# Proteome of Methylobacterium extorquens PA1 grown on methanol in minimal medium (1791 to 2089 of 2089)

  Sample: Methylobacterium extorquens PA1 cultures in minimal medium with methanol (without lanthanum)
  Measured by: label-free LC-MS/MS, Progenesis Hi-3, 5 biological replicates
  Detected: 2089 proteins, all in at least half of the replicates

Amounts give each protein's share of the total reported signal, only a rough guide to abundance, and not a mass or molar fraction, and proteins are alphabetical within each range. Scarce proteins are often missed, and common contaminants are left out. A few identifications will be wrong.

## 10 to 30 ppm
gene or accession,description,organism
WP_003597176.1,hypothetical protein,
WP_003597547.1,hypothetical protein,
WP_003599448.1,hypothetical protein,
WP_003599511.1,RNA polymerase factor sigma-32,
WP_003600454.1,DNA polymerase III subunit alpha,
WP_003600715.1,portal protein,
WP_003600718.1,DUF3072 domain-containing protein,
WP_003600917.1,2-alkenal reductase,
WP_003601862.1,hypothetical protein,
WP_003602496.1,cell division protein FtsA,
WP_003602860.1,magnesium transporter,
WP_003602920.1,hypothetical protein,
WP_003603716.1,transcriptional regulator,
WP_003603801.1,magnesium transporter CorA,
WP_003605384.1,hypothetical protein,
WP_003606294.1,poly(3-hydroxybutyrate) depolymerase,
WP_003607569.1,hypothetical protein,
WP_012252000.1,hypothetical protein,
WP_012252009.1,glycosyl transferase family 1,
WP_012252084.1,type II restriction endonuclease,
WP_012252085.1,helicase,
WP_012252095.1,hypothetical protein,
WP_012252167.1,membrane protein,
WP_012252172.1,molybdenum cofactor biosynthesis protein,
WP_012252374.1,DNA primase,
WP_012252447.1,penicillin-binding protein 1A,
WP_012252555.1,glycosyl transferase,
WP_012252609.1,ABC transporter,
WP_012252740.1,branched chain amino acid ABC transporter substrate-binding protein,
WP_012252742.1,xanthine dehydrogenase accessory factor,
WP_012252752.1,NADH-quinone oxidoreductase subunit M,
WP_012252823.1,hypothetical protein,
WP_012252879.1,glycosyl transferase,
WP_012252895.1,type I methionyl aminopeptidase,
WP_012252970.1,amino acid ABC transporter substrate-binding protein,
WP_012253079.1,hypothetical protein,
WP_012253090.1,sulfurtransferase,
WP_012253104.1,dephospho-CoA kinase,
WP_012253118.1,membrane protein,
WP_012253169.1,lipid kinase,
WP_012253187.1,DNA polymerase III subunit delta,
WP_012253192.1,hypothetical protein,
WP_012253349.1,TetR family transcriptional regulator,
WP_012253372.1,2-amino-4-hydroxy-6-hydroxymethyldihydropteridine diphosphokinase,
WP_012253386.1,beta-ribofuranosylaminobenzene 5'-phosphate synthase,
WP_012253390.1,nickel transporter,
WP_012253402.1,2-phenylethanol ABC transporter ATP-binding protein,
WP_012253478.1,molybdopterin oxidoreductase,
WP_012253555.1,NAD-dependent dehydratase,
WP_012253568.1,ubiquinol-cytochrome c chaperone,
WP_012253624.1,glycosyl transferase,
WP_012253637.1,haloacid dehalogenase,
WP_012253678.1,glycosyl transferase family 1,
WP_012253759.1,GntR family transcriptional regulator,
WP_012253762.1,fructokinase,
WP_012253768.1,glyoxalase,
WP_012253815.1,undecaprenyl-diphosphatase,
WP_012253902.1,pilus biogenesis lipoprotein CpaD,
WP_012253904.1,type II secretion system protein E,
WP_012253929.1,hypothetical protein,
WP_012254095.1,RNA pseudouridine synthase,
WP_012254137.1,spermidine synthase,
WP_012254161.1,hexapeptide transferase,
WP_012254162.1,hypothetical protein,
WP_012254168.1,competence damage-inducible protein A,
WP_012254194.1,molybdopterin-guanine dinucleotide biosynthesis protein B,
WP_012254217.1,metal ABC transporter substrate-binding protein,
WP_012254218.1,molybdopterin synthase sulfur carrier subunit,
WP_012254400.1,sodium-translocating pyrophosphatase,
WP_012254523.1,hypothetical protein,
WP_012254624.1,hybrid sensor histidine kinase/response regulator,
WP_012254631.1,cyclase,
WP_012254659.1,alkanesulfonate monooxygenase,
WP_012254675.1,diaminopimelate decarboxylase,
WP_012254737.1,hypothetical protein,
WP_012254738.1,transporter,
WP_012254857.1,16S rRNA (adenine(1518)-N(6)/adenine(1519)-N(6))-dimethyltransferase,
WP_012254995.1,TetR family transcriptional regulator,
WP_012255015.1,CopG family transcriptional regulator,
WP_012255064.1,tRNA-specific adenosine deaminase,
WP_012255130.1,NAD dependent epimerase/dehydratase,
WP_012255217.1,glycerophosphoryl diester phosphodiesterase,
WP_012255298.1,acyl-CoA synthetase,
WP_012255319.1,putrescine ABC transporter permease,
WP_012255332.1,lipoate-protein ligase B,
WP_012255333.1,glycosyl transferase,
WP_012255406.1,NUDIX hydrolase,
WP_012255431.1,glutamine--fructose-6-phosphate aminotransferase,
WP_012255448.1,lactate dehydrogenase,
WP_012255458.1,multidrug efflux RND transporter permease subunit,
WP_012255515.1,metallophosphoesterase,
WP_012255518.1,hypothetical protein,
WP_012255537.1,TenA family transcriptional regulator,
WP_012255572.1,sulfite reductase,
WP_012255729.1,hypothetical protein,
WP_012255737.1,hypothetical protein,
WP_012255810.1,GCN5 family N-acetyltransferase,
WP_012255831.1,molecular chaperone DnaJ,
WP_012255895.1,class II glutamine amidotransferase,
WP_015952420.1,hypothetical protein,
WP_042508628.1,hypothetical protein,Methylobacterium extorquens
WP_042508664.1,hypothetical protein,
WP_042508687.1,glycine oxidase ThiO,
WP_042508709.1,lactate dehydrogenase,
WP_042508788.1,BMP family ABC transporter substrate-binding protein,
WP_042508829.1,glycosyl transferase family 1,
WP_042508888.1,anhydro-N-acetylmuramic acid kinase,
WP_042508906.1,bifunctional diaminohydroxyphosphoribosylaminopyrimidine deaminase/5-amino-6-(5-phosphoribosylamino)uracil reductase,
WP_042508914.1,hydrolase,
WP_042509013.1,DNA mismatch repair protein MutL,
WP_042509016.1,thiol:disulfide interchange protein,
WP_042509021.1,hypothetical protein,
WP_042509047.1,DNA-directed RNA polymerase sigma-70 factor,
WP_042509053.1,,
WP_042509275.1,metal ABC transporter permease,
ydiU,Protein nucleotidyltransferase YdiU,Methylorubrum extorquens

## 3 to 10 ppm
id,protein,matched species
acpS,Holo-[acyl-carrier-protein] synthase,Methylorubrum extorquens
bpt,Aspartate/glutamate leucyltransferase,Methylorubrum extorquens
ccmE,Cytochrome c-type biogenesis protein CcmE,Methylorubrum extorquens
IMH1,Golgin IMH1,Saccharomyces cerevisiae
recO,DNA repair protein RecO,Methylorubrum extorquens
rsmG,Ribosomal RNA small subunit methyltransferase G,Methylorubrum extorquens
WP_003597618.1,ABC transporter substrate-binding protein,
WP_003598024.1,chromosomal replication initiator protein DnaA,
WP_003598615.1,cyclic nucleotide-binding protein,
WP_003599096.1,membrane protein,
WP_003599460.1,hypothetical protein,
WP_003600415.1,cytochrome-c peroxidase,
WP_003601316.1,two-component system response regulator,
WP_003601528.1,HNH endonuclease,
WP_003601574.1,transcriptional regulator,
WP_003602621.1,sulfonate ABC transporter ATP-binding protein,
WP_003602849.1,hypothetical protein,
WP_003603598.1,hypothetical protein,
WP_003603787.1,glycoside hydrolase,
WP_003603795.1,chromosome partitioning protein,
WP_003604495.1,adenylyl cyclase,
WP_003604518.1,polyhydroxyalkanoate depolymerase intracellular,
WP_003606607.1,ATP-binding protein,
WP_003606673.1,hypothetical protein,
WP_004446669.1,hypothetical protein,
WP_012251835.1,ATP-dependent DNA helicase RecQ,
WP_012251841.1,gluconolaconase,
WP_012251843.1,hybrid sensor histidine kinase/response regulator,
WP_012252026.1,isoquinoline 1-oxidoreductase subunit beta,
WP_012252077.1,short-chain dehydrogenase,
WP_012252112.1,chromosome segregation protein SMC,
WP_012252118.1,hypothetical protein,
WP_012252214.1,hypothetical protein,
WP_012252347.1,cupin,
WP_012252430.1,flagellar hook protein FlgK,
WP_012252462.1,aldo/keto reductase,
WP_012252556.1,hypothetical protein,
WP_012252559.1,FAD-binding molybdopterin dehydrogenase,
WP_012252571.1,"dTDP-4-dehydrorhamnose 3,5-epimerase",
WP_012252636.1,hypothetical protein,
WP_012252654.1,flagellar hook protein FlgE,
WP_012252668.1,hypothetical protein,
WP_012252702.1,primosomal protein N',
WP_012252707.1,cysteine hydrolase,
WP_012252708.1,glutathione-dependent formaldehyde dehydrogenase,
WP_012252783.1,short-chain dehydrogenase,
WP_012252854.1,urease accessory protein UreG,
WP_012252856.1,membrane protein,
WP_012252878.1,glycosyl transferase,
WP_012252897.1,hypothetical protein,
WP_012252917.1,carbon monoxide dehydrogenase,
WP_012252923.1,carbon monoxide dehydrogenase,
WP_012252943.1,urease subunit gamma,
WP_012252959.1,3-oxoacyl-ACP reductase,
WP_012252997.1,hypothetical protein,
WP_012253030.1,cytochrome c biogenesis protein,
WP_012253055.1,phage capsid protein,
WP_012253061.1,precorrin-3B synthase,
WP_012253076.1,hybrid sensor histidine kinase/response regulator,
WP_012253145.1,TIGR02302 family protein,
WP_012253172.1,acid phosphatase,
WP_012253194.1,potassium transporter Kup,
WP_012253196.1,ArsR family transcriptional regulator,
WP_012253252.1,hybrid sensor histidine kinase/response regulator,
WP_012253253.1,NmrA family transcriptional regulator,
WP_012253309.1,nitrate ABC transporter substrate-binding protein,
WP_012253320.1,hypothetical protein,
WP_012253346.1,rhodanese,
WP_012253368.1,carboxymethylenebutenolidase,
WP_012253427.1,hypothetical protein,
WP_012253453.1,arsenical resistance protein ArsH,
WP_012253472.1,hybrid sensor histidine kinase/response regulator,
WP_012253493.1,glycosyl transferase,
WP_012253517.1,ArsC family transcriptional regulator,
WP_012253587.1,membrane protein,
WP_012253643.1,,
WP_012253714.1,two-component sensor histidine kinase,
WP_012253729.1,peptidase M23,
WP_012253779.1,molybdenum cofactor sulfurase,
WP_012253803.1,amino acid permease,
WP_012253860.1,tRNA-specific adenosine deaminase,
WP_012253925.1,site-specific tyrosine recombinase XerD,
WP_012253993.1,glutathione S-transferase,
WP_012254030.1,hypothetical protein,
WP_012254057.1,oxidoreductase,
WP_012254067.1,amidohydrolase,
WP_012254109.1,HlyD family type I secretion periplasmic adaptor subunit,
WP_012254110.1,hypothetical protein,
WP_012254127.1,hypothetical protein,
WP_012254159.1,short-chain dehydrogenase,
WP_012254184.1,chemotaxis protein CheW,
WP_012254193.1,molybdopterin biosynthesis protein,
WP_012254297.1,3-deoxy-D-manno-octulosonic acid transferase,
WP_012254328.1,EF-P lysine aminoacylase GenX,
WP_012254395.1,adenylate cyclase,
WP_012254421.1,hypothetical protein,
WP_012254441.1,plasmid stabilization protein,
WP_012254473.1,adenylyl cyclase,
WP_012254495.1,glutamate racemase,
WP_012254522.1,hypothetical protein,
WP_012254542.1,murein transglycosylase,
WP_012254559.1,hypothetical protein,
WP_012254561.1,hypothetical protein,
WP_012254643.1,hypothetical protein,
WP_012254648.1,thioesterase,
WP_012254709.1,lauroyl acyltransferase,
WP_012254872.1,phosphohydrolase,
WP_012254916.1,glycosyl transferase family protein,
WP_012255003.1,hypothetical protein,
WP_012255035.1,hypothetical protein,
WP_012255063.1,oxidoreductase,
WP_012255081.1,nitrate and nitrite sensing domain-containing protein,
WP_012255088.1,ubiquinone biosynthesis protein UbiH,
WP_012255146.1,cysteine desulfurase,
WP_012255211.1,hypothetical protein,
WP_012255219.1,ABC transporter,
WP_012255257.1,DNA-binding response regulator,
WP_012255414.1,protein-tyrosine-phosphatase,
WP_012255444.1,TetR family transcriptional regulator,
WP_012255503.1,LysR family transcriptional regulator,
WP_012255522.1,AMP-dependent synthetase,
WP_012255527.1,double-strand break repair protein AddB,
WP_012255547.1,VWA domain-containing protein,
WP_012255558.1,molybdate ABC transporter substrate-binding protein,
WP_012255568.1,hypothetical protein,
WP_012255579.1,glucoamylase,
WP_012255626.1,alpha/beta hydrolase,
WP_012255676.1,monovalent cation/H+ antiporter subunit A,
WP_012255702.1,hypothetical protein,
WP_012255710.1,DNA polymerase III subunit chi,
WP_012255730.1,lipid-A-disaccharide synthase,
WP_012255740.1,oxidoreductase,
WP_012255754.1,hypothetical protein,
WP_012255781.1,2-nitropropane dioxygenase,
WP_012255791.1,hypothetical protein,
WP_012255874.1,hypothetical protein,
WP_012255910.1,resolvase,
WP_012255911.1,TonB-dependent receptor,
WP_015821898.1,Zn-dependent hydrolase,
WP_015951328.1,cyclic nucleotide-binding protein,
WP_042508674.1,hypothetical protein,
WP_042508683.1,iron ABC transporter ATP-binding protein,
WP_042508730.1,3-dehydroquinate dehydratase,
WP_042508741.1,histidine kinase,
WP_042508755.1,cellulose synthase catalytic subunit (UDP-forming),
WP_042508775.1,glucose-6-phosphate dehydrogenase,
WP_042508818.1,GCN5 family acetyltransferase,
WP_042508837.1,hypothetical protein,
WP_042508838.1,tryptophan halogenase,
WP_042508844.1,DNA-binding protein,
WP_042508891.1,hypothetical protein,
WP_042508903.1,protein kinase,
WP_042508917.1,nitrate ABC transporter substrate-binding protein,
WP_042508997.1,chemotaxis protein,
WP_042509030.1,hypothetical protein,
WP_042509063.1,peptidoglycan-binding protein,
WP_042509153.1,membrane protein,
WP_042509260.1,ATP-dependent helicase HrpB,
WP_052293423.1,hypothetical protein,

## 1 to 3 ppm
gene or accession,protein
WP_003597623.1,ABC transporter substrate-binding protein
WP_003599882.1,phosphoenolpyruvate carboxykinase
WP_012252183.1,molybdopterin-guanine dinucleotide biosynthesis protein A
WP_012252455.1,chromosome segregation ATPase
WP_012252478.1,molecular chaperone GroES
WP_012252905.1,cytochrome P450
WP_012253062.1,cobaltochelatase subunit CobN
WP_012253353.1,hybrid sensor histidine kinase/response regulator
WP_012253398.1,hypothetical protein
WP_012253440.1,signal transduction histidine kinase
WP_012253581.1,chemotaxis sensory transducer
WP_012253983.1,two-component sensor histidine kinase
WP_012254066.1,Cu(I)-responsive transcriptional regulator
WP_012254726.1,"N5,N10-methylene tetrahydromethanopterin reductase"
WP_012254968.1,hypothetical protein
WP_012255107.1,hypothetical protein
WP_012255435.1,phospholipase D
WP_012255894.1,asparagine synthetase B
WP_012605725.1,multidrug ABC transporter ATP-binding protein
WP_042508688.1,hypothetical protein
WP_042508925.1,membrane protein
WP_042509157.1,hypothetical protein

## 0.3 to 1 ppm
gene or accession,name
WP_042508706.1,hypothetical protein
WP_042509049.1,hypothetical protein